Sus scrofa Cubilin (CUBN)

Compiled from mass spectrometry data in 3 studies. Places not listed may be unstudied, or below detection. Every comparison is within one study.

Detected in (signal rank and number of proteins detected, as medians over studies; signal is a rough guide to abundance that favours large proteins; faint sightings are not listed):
- kidney [#31 of 3300 (1 study)]
- glomerulus [#440 of 1400 (1 study)]
- ileum [#2200 of 3300 (1 study)]